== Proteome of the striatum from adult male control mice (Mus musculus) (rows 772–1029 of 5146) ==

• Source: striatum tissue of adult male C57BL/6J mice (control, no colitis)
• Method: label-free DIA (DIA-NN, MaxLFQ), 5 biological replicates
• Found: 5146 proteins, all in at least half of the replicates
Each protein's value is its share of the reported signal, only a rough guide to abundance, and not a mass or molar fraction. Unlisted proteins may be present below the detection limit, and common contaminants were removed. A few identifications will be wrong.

Rank,Gene name,Description,Abundance (%)
772,Srsf4,Serine/arginine-rich splicing factor 4,0.016
773,Aldh9a1,4-trimethylaminobutyraldehyde dehydrogenase,0.016
774,Wbp2,WW domain-binding protein 2,0.016
775,Nebl,LIM zinc-binding domain-containing Nebulette,0.016
776,Txnl1,Thioredoxin-like protein 1,0.016
777,Rab5b,Ras-related protein Rab-5B,0.016
778,Gsta4,Glutathione S-transferase A4,0.016
779,Eif3e,Eukaryotic translation initiation factor 3 subunit E,0.016
780,Pak3,Serine/threonine-protein kinase PAK 3,0.016
781,Ddx1,ATP-dependent RNA helicase DDX1,0.016
782,Tbcb,Tubulin-folding cofactor B,0.016
783,Agl,"Amylo-1,6-glucosidase, 4-alpha-glucanotransferase",0.016
784,Rpl35,Large ribosomal subunit protein uL29,0.016
785,Acsf2,"Medium-chain acyl-CoA ligase ACSF2, mitochondrial",0.016
786,Uba3,NEDD8-activating enzyme E1 catalytic subunit,0.016
787,Rpl9,Large ribosomal subunit protein uL6,0.016
788,Prep,Prolyl endopeptidase,0.016
789,Nras,GTPase NRas,0.016
790,Ftl1,Ferritin light chain 1,0.016
791,Sh3bgrl,Adapter Sh3bgrl,0.016
792,Eif3j1/Eif3j2,Eukaryotic translation initiation factor 3 subunit J-A,0.016
793,Rps11,Small ribosomal subunit protein uS17,0.016
794,Arf6,ADP-ribosylation factor 6,0.016
795,Bag6,Large proline-rich protein BAG6,0.016
796,Ampd2,AMP deaminase 2,0.016
797,Snap47,Synaptosomal-associated protein 47,0.016
798,Stx1a,Syntaxin-1A,0.016
799,Eif3k,Eukaryotic translation initiation factor 3 subunit K,0.016
800,Isoc1,Isochorismatase domain-containing protein 1,0.016
801,Capns1,Calpain small subunit 1,0.016
802,Mindy1,Ubiquitin carboxyl-terminal hydrolase MINDY-1,0.016
803,Ptk2b,Protein-tyrosine kinase 2-beta,0.016
804,Gclc,Glutamate--cysteine ligase catalytic subunit,0.016
805,Impact,Protein IMPACT,0.016
806,Arcn1,Coatomer subunit delta,0.015
807,Prpsap2,Phosphoribosyl pyrophosphate synthase-associated protein 2,0.015
808,Me1,NADP-dependent malic enzyme,0.015
809,Psmd12,26S proteasome non-ATPase regulatory subunit 12,0.015
810,Psmd14,26S proteasome non-ATPase regulatory subunit 14,0.015
811,Atxn10,Ataxin-10,0.015
812,Eprs1,Bifunctional glutamate/proline--tRNA ligase,0.015
813,Hsd17b12,Very-long-chain 3-oxoacyl-CoA reductase,0.015
814,Hip1r,Huntingtin-interacting protein 1-related protein,0.015
815,Gatd1,Glutamine amidotransferase-like class 1 domain-containing protein 1,0.015
816,Mars1,"Methionine--tRNA ligase, cytoplasmic",0.015
817,Trim28,Transcription intermediary factor 1-beta,0.015
818,Snx1,Sorting nexin-1,0.015
819,Twf2,Twinfilin-2,0.015
820,Dtd1,D-aminoacyl-tRNA deacylase 1,0.015
821,Dtna,Dystrobrevin alpha,0.015
822,Tars1,"Threonine--tRNA ligase 1, cytoplasmic",0.015
823,Asl,Argininosuccinate lyase,0.015
824,Ptbp2,Polypyrimidine tract-binding protein 2,0.015
825,Sdhb,"Succinate dehydrogenase [ubiquinone] iron-sulfur subunit, mitochondrial",0.015
826,Serpina1b,Alpha-1-antitrypsin 1-2,0.015
827,Psmb3,Proteasome subunit beta type-3,0.015
828,Nptn,Neuroplastin,0.015
829,Ap3m2,AP-3 complex subunit mu-2,0.015
830,Eci2,Enoyl-CoA delta isomerase 2,0.015
831,Macf1,"Microtubule-actin cross-linking factor 1, isoforms 1/2/3/4",0.015
832,Necab2,N-terminal EF-hand calcium-binding protein 2,0.015
833,Mpp2,MAGUK p55 subfamily member 2,0.015
834,Atcay,Caytaxin,0.015
835,Hnrnpl,Heterogeneous nuclear ribonucleoprotein L,0.015
836,Cpsf6,Cleavage and polyadenylation specificity factor subunit 6,0.015
837,Mlf2,Myeloid leukemia factor 2,0.015
838,Kiaa0513,Uncharacterized protein KIAA0513,0.015
839,HRAS,GTPase HRas,0.015
840,Hadhb,"Trifunctional enzyme subunit beta, mitochondrial",0.015
841,Vcl,Vinculin,0.015
842,Eml2,Echinoderm microtubule-associated protein-like 2,0.015
843,Acaa2,"3-ketoacyl-CoA thiolase, mitochondrial",0.015
844,Drg2,Developmentally-regulated GTP-binding protein 2,0.015
845,Prxl2b,Prostamide/prostaglandin F synthase,0.015
846,Rpl36,Large ribosomal subunit protein eL36,0.015
847,Th,Tyrosine 3-monooxygenase,0.015
848,Cpe,Carboxypeptidase E,0.015
849,Rnf214,RING finger protein 214,0.015
850,Eif3f,Eukaryotic translation initiation factor 3 subunit F,0.015
851,Coro2b,Coronin-2B,0.015
852,Dctn3,Dynactin subunit 3,0.015
853,Napa,Alpha-soluble NSF attachment protein,0.014
854,Snd1,Staphylococcal nuclease domain-containing protein 1,0.014
855,Hars1,"Histidine--tRNA ligase, cytoplasmic",0.014
856,Bub3,Mitotic checkpoint protein BUB3,0.014
857,Acy1,Aminoacylase-1,0.014
858,Ccar2,Cell cycle and apoptosis regulator protein 2,0.014
859,Rnpep,Aminopeptidase B,0.014
860,Mpp3,MAGUK p55 subfamily member 3,0.014
861,Ahsa1,Activator of 90 kDa heat shock protein ATPase homolog 1,0.014
862,Aco1,Cytoplasmic aconitate hydratase,0.014
863,Eif4g1,Eukaryotic translation initiation factor 4 gamma 1,0.014
864,Grk2,Beta-adrenergic receptor kinase 1,0.014
865,Ddx5,Probable ATP-dependent RNA helicase DDX5,0.014
866,Arf4,ADP-ribosylation factor 4,0.014
867,Srgap3,SLIT-ROBO Rho GTPase-activating protein 3,0.014
868,Snx3,Sorting nexin-3,0.014
869,Kbtbd11,Kelch repeat and BTB domain-containing protein 11,0.014
870,Abr,Active breakpoint cluster region-related protein,0.014
871,Nrcam,Neuronal cell adhesion molecule,0.014
872,Dpp3,Dipeptidyl peptidase 3,0.014
873,Cul3,Cullin-3,0.014
874,Lrpprc,"Leucine-rich PPR motif-containing protein, mitochondrial",0.014
875,Scrn3,Secernin-3,0.014
876,Ncald,Neurocalcin-delta,0.014
877,Bdh1,"D-beta-hydroxybutyrate dehydrogenase, mitochondrial",0.014
878,Mmut,"Methylmalonyl-CoA mutase, mitochondrial",0.014
879,Igkv1-110,Immunoglobulin kappa variable 1-110,0.014
880,Abhd10,"Palmitoyl-protein thioesterase ABHD10, mitochondrial",0.014
881,Gclm,Glutamate--cysteine ligase regulatory subunit,0.014
882,Wasf3,Actin-binding protein WASF3,0.014
883,Cplx1,Complexin-1,0.014
884,Xpo1,Exportin-1,0.014
885,Nbea,Neurobeachin,0.014
886,Rabggta,Geranylgeranyl transferase type-2 subunit alpha,0.014
887,Hnrnpu,Heterogeneous nuclear ribonucleoprotein U,0.014
888,Capn2,Calpain-2 catalytic subunit,0.014
889,Nt5c,"5'(3')-deoxyribonucleotidase, cytosolic type",0.014
890,Clybl,"Citramalyl-CoA lyase, mitochondrial",0.014
891,Ganab,Neutral alpha-glucosidase AB,0.014
892,Sh3glb1,Endophilin-B1,0.014
893,Camkk2,Calcium/calmodulin-dependent protein kinase kinase 2,0.014
894,Rab4a,Ras-related protein Rab-4A,0.014
895,Ap3d1,AP-3 complex subunit delta-1,0.014
896,Avl9,Late secretory pathway protein AVL9 homolog,0.014
897,Prkcg,Protein kinase C gamma type,0.014
898,Myl12b,Myosin regulatory light chain 12B,0.014
899,Nap1l1,Nucleosome assembly protein 1-like 1,0.014
900,Copb2,Coatomer subunit beta',0.014
901,Nmt1,Glycylpeptide N-tetradecanoyltransferase 1,0.014
902,Cacybp,Calcyclin-binding protein,0.014
903,Rps10,Small ribosomal subunit protein eS10,0.014
904,Rpl26,Large ribosomal subunit protein uL24,0.014
905,Stk24,Serine/threonine-protein kinase 24,0.014
906,Vim,Vimentin,0.014
907,Psmd1,26S proteasome non-ATPase regulatory subunit 1,0.014
908,Cpsf7,Cleavage and polyadenylation specificity factor subunit 7,0.014
909,Gltp,Glycolipid transfer protein,0.014
910,Fubp1,Far upstream element-binding protein 1,0.013
911,Vps50,Syndetin,0.013
912,Apoe,Apolipoprotein E,0.013
913,Eif3b,Eukaryotic translation initiation factor 3 subunit B,0.013
914,Pnpo,Pyridoxine-5'-phosphate oxidase,0.013
915,Cadm4,Cell adhesion molecule 4,0.013
916,Gpx4,Phospholipid hydroperoxide glutathione peroxidase GPX4,0.013
917,Vapb,Vesicle-associated membrane protein-associated protein B,0.013
918,Ruvbl2,RuvB-like 2,0.013
919,Apex1,DNA repair nuclease/redox regulator APEX1,0.013
920,Ankrd13d,Ankyrin repeat domain-containing protein 13D,0.013
921,Cdipt,CDP-diacylglycerol--inositol 3-phosphatidyltransferase,0.013
922,Eloc,Elongin-C,0.013
923,Isyna1,Inositol-3-phosphate synthase 1,0.013
924,Apba1,Amyloid-beta A4 precursor protein-binding family A member 1,0.013
925,Lmna,Prelamin-A/C,0.013
926,Aldh4a1,"Delta-1-pyrroline-5-carboxylate dehydrogenase, mitochondrial",0.013
927,Nfu1,"NFU1 iron-sulfur cluster scaffold homolog, mitochondrial",0.013
928,Acot9,"Acyl-coenzyme A thioesterase 9, mitochondrial",0.013
929,Marcks,Myristoylated alanine-rich C-kinase substrate,0.013
930,Actc1/Acta1,"Actin, alpha cardiac muscle 1",0.013
931,Slc6a17,Sodium-dependent neutral amino acid transporter SLC6A17,0.013
932,Cfdp1,Craniofacial development protein 1,0.013
933,Map7d2,MAP7 domain-containing protein 2,0.013
934,Vps4a,Vacuolar protein sorting-associated protein 4A,0.013
935,Nampt,Nicotinamide phosphoribosyltransferase,0.013
936,Acads,"Short-chain specific acyl-CoA dehydrogenase, mitochondrial",0.013
937,Acadm,"Medium-chain specific acyl-CoA dehydrogenase, mitochondrial",0.013
938,Gas7,Growth arrest-specific protein 7,0.013
939,Wdr13,WD repeat-containing protein 13,0.013
940,Suclg2,"Succinate--CoA ligase [GDP-forming] subunit beta, mitochondrial",0.013
941,Copa,Coatomer subunit alpha,0.013
942,Sugt1,Protein SGT1 homolog,0.013
943,Stard10,START domain-containing protein 10,0.013
944,Spata2l,Spermatogenesis-associated protein 2-like protein,0.013
945,Slk,STE20-like serine/threonine-protein kinase,0.013
946,Strap,Serine-threonine kinase receptor-associated protein,0.013
947,Plaa,Phospholipase A-2-activating protein,0.013
948,Pitpnm1,Membrane-associated phosphatidylinositol transfer protein 1,0.013
949,Eci1,"Enoyl-CoA delta isomerase 1, mitochondrial",0.013
950,Ppp5c,Serine/threonine-protein phosphatase 5,0.013
951,Pitpnc1,Cytoplasmic phosphatidylinositol transfer protein 1,0.013
952,Vcan,Versican core protein,0.013
953,Selenbp1,Methanethiol oxidase,0.013
954,Atp6v1g2,V-type proton ATPase subunit G 2,0.013
955,Hagh,"Hydroxyacylglutathione hydrolase, mitochondrial",0.013
956,Ngef,Ephexin-1,0.013
957,Vps51,Vacuolar protein sorting-associated protein 51 homolog,0.013
958,Ranbp1,Ran-specific GTPase-activating protein,0.013
959,Idh3g,"Isocitrate dehydrogenase [NAD] subunit gamma 1, mitochondrial",0.013
960,Rps6ka2,Ribosomal protein S6 kinase alpha-2,0.013
961,G6pdx,Glucose-6-phosphate 1-dehydrogenase X,0.013
962,Rpl5,Large ribosomal subunit protein uL18,0.013
963,Psmc5,26S proteasome regulatory subunit 8,0.013
964,Ube3a,Ubiquitin-protein ligase E3A,0.013
965,Sbf1,Myotubularin-related protein 5,0.013
966,Map7d1,MAP7 domain-containing protein 1,0.013
967,Asns,Asparagine synthetase [glutamine-hydrolyzing],0.013
968,Pcdh1,Protocadherin 1,0.013
969,Clic4,Chloride intracellular channel protein 4,0.013
970,Anxa3,Annexin A3,0.012
971,Syncrip,Heterogeneous nuclear ribonucleoprotein Q,0.012
972,Uchl5,Ubiquitin carboxyl-terminal hydrolase isozyme L5,0.012
973,Bcas1,Breast carcinoma-amplified sequence 1 homolog,0.012
974,Rab23,Ras-related protein Rab-23,0.012
975,Eif6,Eukaryotic translation initiation factor 6,0.012
976,Alad,Delta-aminolevulinic acid dehydratase,0.012
977,Arhgef7,Rho guanine nucleotide exchange factor 7,0.012
978,Tollip,Toll-interacting protein,0.012
979,Gna13,Guanine nucleotide-binding protein subunit alpha-13,0.012
980,Gucy1b1,Guanylate cyclase soluble subunit beta-1,0.012
981,Eif5a,Eukaryotic translation initiation factor 5A-1,0.012
982,Prmt1,Protein arginine N-methyltransferase 1,0.012
983,Tcea1,Transcription elongation factor A protein 1,0.012
984,Aldh1a1,Aldehyde dehydrogenase 1A1,0.012
985,Csnk2a2,Casein kinase II subunit alpha',0.012
986,Camk2d,Calcium/calmodulin-dependent protein kinase type II subunit delta,0.012
987,Vps26b,Vacuolar protein sorting-associated protein 26B,0.012
988,Aimp1,Aminoacyl tRNA synthase complex-interacting multifunctional protein 1,0.012
989,Oxct1,"Succinyl-CoA:3-ketoacid coenzyme A transferase 1, mitochondrial",0.012
990,Pdk3,"[Pyruvate dehydrogenase (acetyl-transferring)] kinase isozyme 3, mitochondrial",0.012
991,Rem2,GTP-binding protein REM 2,0.012
992,Klc2,Kinesin light chain 2,0.012
993,Cadps2,Calcium-dependent secretion activator 2,0.012
994,Sec23a,Protein transport protein Sec23A,0.012
995,Atl1,Atlastin-1,0.012
996,Eif4g3,Eukaryotic translation initiation factor 4 gamma 3,0.012
997,Nedd4,E3 ubiquitin-protein ligase NEDD4,0.012
998,U2af2,Splicing factor U2AF 65 kDa subunit,0.012
999,Camsap2,Calmodulin-regulated spectrin-associated protein 2,0.012
1000,Bsn,Protein bassoon,0.012
1001,Srsf7,Serine/arginine-rich splicing factor 7,0.012
1002,Rasgrp2,RAS guanyl-releasing protein 2,0.012
1003,Rps15a,Small ribosomal subunit protein uS8,0.012
1004,Atxn2l,Ataxin-2-like protein,0.012
1005,Oscp1,Protein OSCP1,0.012
1006,Pi4ka,Phosphatidylinositol 4-kinase alpha,0.012
1007,Cpne1,Copine-1,0.012
1008,Sult4a1,Sulfotransferase 4A1,0.012
1009,Abce1,ATP-binding cassette sub-family E member 1,0.012
1010,Pfas,Phosphoribosylformylglycinamidine synthase,0.012
1011,Araf,Serine/threonine-protein kinase A-Raf,0.012
1012,Rapgef2,Rap guanine nucleotide exchange factor 2,0.012
1013,Prune1,Exopolyphosphatase PRUNE1,0.012
1014,Gak,Cyclin-G-associated kinase,0.012
1015,Rasal1,RasGAP-activating-like protein 1,0.012
1016,Htatsf1,17S U2 SnRNP complex component HTATSF1,0.012
1017,Pccb,"Propionyl-CoA carboxylase beta chain, mitochondrial",0.012
1018,Hdhd3,Haloacid dehalogenase-like hydrolase domain-containing protein 3,0.012
1019,Ckap5,Cytoskeleton-associated protein 5,0.012
1020,Rars1,"Arginine--tRNA ligase, cytoplasmic",0.012
1021,Vps25,Vacuolar protein-sorting-associated protein 25,0.012
1022,Matr3,Matrin-3,0.012
1023,Myl9,Myosin regulatory light polypeptide 9,0.012
1024,Chmp7,Charged multivesicular body protein 7,0.012
1025,Abhd14b,Putative protein-lysine deacylase ABHD14B,0.012
1026,Clvs1,Clavesin-1,0.012
1027,Hook3,Protein Hook homolog 3,0.012
1028,Gstz1,Maleylacetoacetate isomerase,0.012
1029,Atp2b2,Plasma membrane calcium-transporting ATPase 2,0.012